**LOC_Os11g18570 Cytochrome P450 family protein, expressed, Oryza sativa**

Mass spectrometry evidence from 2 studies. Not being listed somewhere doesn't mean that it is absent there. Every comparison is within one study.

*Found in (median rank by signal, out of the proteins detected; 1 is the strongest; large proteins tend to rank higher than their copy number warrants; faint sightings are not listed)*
- leaf (Oryza sativa with Magnaporthe oryzae) [rank 770 of 2300 (1 study)]
- shoot [rank 1200 of 4300 (1 study)]
- shoot (Oryza sativa with Rhizoctonia solani) [rank 1300 of 4300 (1 study)]

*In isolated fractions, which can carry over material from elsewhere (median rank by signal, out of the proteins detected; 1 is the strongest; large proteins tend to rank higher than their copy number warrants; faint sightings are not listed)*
- shoot, extracellular vesicles [rank 600 of 3900 (1 study)]
- shoot, extracellular vesicles (Oryza sativa with Rhizoctonia solani) [rank 760 of 3300 (1 study)]